Title: Mouse liver proteome after Cideb antisense knockdown on a choline-deficient high-fat diet

CIDEB is a lipid droplet protein in hepatocytes that helps droplets fuse and grow and supports lipidation of very-low-density lipoproteins. In humans, loss-of-function variants in CIDEB are linked to protection from chronic liver disease. Mice fed a choline-deficient, L-amino acid-defined, high-fat diet (CDAHFD), a steatohepatitis model, received an antisense oligonucleotide (ASO) against Cideb or a control ASO, and whole livers were compared by label-free mass spectrometry.

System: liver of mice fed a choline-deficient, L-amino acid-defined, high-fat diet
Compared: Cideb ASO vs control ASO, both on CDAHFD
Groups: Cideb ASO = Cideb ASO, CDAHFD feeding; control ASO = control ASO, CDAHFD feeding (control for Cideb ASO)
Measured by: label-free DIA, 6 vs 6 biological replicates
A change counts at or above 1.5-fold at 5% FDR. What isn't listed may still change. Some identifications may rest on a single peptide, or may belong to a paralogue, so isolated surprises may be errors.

Of 8877 proteins tested, 16 were higher and 34 lower in “Cideb ASO” than in “control ASO”.

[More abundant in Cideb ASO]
{"symbol": "Pex39", "accession": "Q9D727", "fold change": "2.3x", "consistent replicates": "6/6", "q": 0.0001}
{"symbol": "Pigw", "accession": "Q8C398", "fold change": "2.1x", "consistent replicates": "6/6", "q": 0.0005}
{"symbol": "Ggact", "accession": "Q923B0", "fold change": "2x", "consistent replicates": "6/6", "q": 0.005}
{"symbol": "Mcts2", "accession": "Q9CQ21", "fold change": "1.8x", "consistent replicates": "6/6", "q": 0.03}
{"symbol": "Plin2", "accession": "P43883", "fold change": "1.8x", "consistent replicates": "6/6", "q": 0.009}
{"symbol": "Acox1", "accession": "Q9R0H0", "fold change": "1.7x", "consistent replicates": "6/6", "q": 0.002}
{"symbol": "Nat8f1", "accession": "Q9JIZ0", "fold change": "1.7x", "consistent replicates": "6/6", "q": 0.01}
{"symbol": "Fahd1", "accession": "Q8R0F8", "fold change": "1.7x", "consistent replicates": "6/6", "q": 0.003}
{"symbol": "Desi2", "accession": "Q9D291", "fold change": "1.7x", "consistent replicates": "3/3", "q": 0.02}
{"symbol": "Ntm", "accession": "Q99PJ0", "fold change": "1.7x", "consistent replicates": "5/5", "q": 0.02}
{"symbol": "Nat8", "accession": "Q9JIY7", "fold change": "1.6x", "consistent replicates": "6/6", "q": 0.04}
{"symbol": "Retsat", "accession": "Q64FW2", "fold change": "1.6x", "consistent replicates": "6/6", "q": 0.02}
{"symbol": "Sult1b1", "accession": "Q9QWG7", "fold change": "1.6x", "consistent replicates": "6/6", "q": 0.04}
{"symbol": "Oxld1", "accession": "Q9CR10", "fold change": "1.6x", "consistent replicates": "6/6", "q": 0.003}
{"symbol": "Plcxd2", "accession": "B2RXA1", "fold change": "1.5x", "consistent replicates": "6/6", "q": 0.005}
{"symbol": "Isoc2b", "accession": "Q9DCC7", "fold change": "1.5x", "consistent replicates": "6/6", "q": 0.03}

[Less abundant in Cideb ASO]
{"gene": "Lcn2", "accession": "P11672", "fold change": "3.1x", "consistent replicates": "6/6", "q": 0.02}
{"gene": "Mpo", "accession": "P11247", "fold change": "2.5x", "consistent replicates": "6/6", "q": 0.04}
{"gene": "Elane", "accession": "Q3UP87", "fold change": "2.4x", "consistent replicates": "6/6", "q": 0.01}
{"gene": "Prtn3", "accession": "Q61096", "fold change": "2.3x", "consistent replicates": "5/5", "q": 0.04}
{"gene": "Psd4", "accession": "Q8BLR5", "fold change": "2.3x", "consistent replicates": "6/6", "q": 0.003}
{"gene": "D8Ertd738e", "accession": "Q8R1F0", "fold change": "2.2x", "consistent replicates": "3/3", "q": 0.02}
{"gene": "Cideb", "accession": "O70303", "fold change": "2.2x", "consistent replicates": "6/6", "q": "5e-05"}
{"gene": "Ngp", "accession": "O08692", "fold change": "2.2x", "consistent replicates": "6/6", "q": 0.05}
{"gene": "Il4i1", "accession": "O09046", "fold change": "2.1x", "consistent replicates": "6/6", "q": 0.003}
{"gene": "Fuca2", "accession": "Q99KR8", "fold change": "2.1x", "consistent replicates": "5/5", "q": 0.001}
{"gene": "Ltf", "accession": "P08071", "fold change": "2.1x", "consistent replicates": "6/6", "q": 0.04}
{"gene": "Chil3", "accession": "O35744", "fold change": "2.1x", "consistent replicates": "6/6", "q": 0.01}
{"gene": "Ctsg", "accession": "P28293", "fold change": "2.1x", "consistent replicates": "6/6", "q": 0.03}
{"gene": "Med28", "accession": "Q920D3", "fold change": "2.1x", "consistent replicates": "2/2", "q": 0.04}
{"gene": "Mmp9", "accession": "P41245", "fold change": "2x", "consistent replicates": "6/6", "q": 0.03}
{"gene": "Marcksl1", "accession": "P28667", "fold change": "1.9x", "consistent replicates": "6/6", "q": 0.01}
{"gene": "Plaur", "accession": "P35456", "fold change": "1.8x", "consistent replicates": "4/4", "q": 0.01}
{"gene": "Hp", "accession": "Q61646", "fold change": "1.8x", "consistent replicates": "6/6", "q": 0.03}
{"gene": "Padi2", "accession": "Q08642", "fold change": "1.8x", "consistent replicates": "6/6", "q": 0.03}
{"gene": "Sdcbp", "accession": "O08992", "fold change": "1.7x", "consistent replicates": "6/6", "q": 0.02}
{"gene": "Prcp", "accession": "Q7TMR0", "fold change": "1.7x", "consistent replicates": "6/6", "q": "8e-05"}
{"gene": "Orm1", "accession": "Q60590", "fold change": "1.7x", "consistent replicates": "6/6", "q": 0.04}
{"gene": "Acp2", "accession": "P24638", "fold change": "1.7x", "consistent replicates": "6/6", "q": 0.0004}
{"gene": "R3hcc1", "accession": "Q8BSI6", "fold change": "1.6x", "consistent replicates": "6/6", "q": 0.001}
{"gene": "Serpine2", "accession": "Q07235", "fold change": "1.6x", "consistent replicates": "6/6", "q": 0.0005}
{"gene": "Pglyrp1", "accession": "O88593", "fold change": "1.6x", "consistent replicates": "4/4", "q": 0.03}
{"gene": "Ikbke", "accession": "Q9R0T8", "fold change": "1.5x", "consistent replicates": "6/6", "q": 0.004}
{"gene": "Hexb", "accession": "P20060", "fold change": "1.5x", "consistent replicates": "6/6", "q": "7e-05"}
{"gene": "Pphln1", "accession": "Q8K2H1", "fold change": "1.5x", "consistent replicates": "6/6", "q": 0.05}
{"gene": "Naglu", "accession": "O88325", "fold change": "1.5x", "consistent replicates": "6/6", "q": 0.0004}
{"gene": "Fcgbp", "accession": "E9Q9C6", "fold change": "1.5x", "consistent replicates": "6/6", "q": 0.04}
{"gene": "Rtkn", "accession": "Q8C6B2", "fold change": "1.5x", "consistent replicates": "6/6", "q": 0.04}
{"gene": "Tmem176a", "accession": "Q9DCS1", "fold change": "1.5x", "consistent replicates": "6/6", "q": 0.05}
{"gene": "Hexa", "accession": "P29416", "fold change": "1.5x", "consistent replicates": "6/6", "q": 0.0004}

Cideb drops about 2-fold, confirming knockdown. Many of the proteins that are lower come from neutrophil granules, including myeloperoxidase, neutrophil elastase, proteinase 3, cathepsin G, lactotransferrin, Ngp and Lcn2, which points to fewer infiltrating neutrophils rather than changes within hepatocytes. Among the proteins that rise are lipid-handling proteins such as perilipin-2 and peroxisomal acyl-CoA oxidase 1.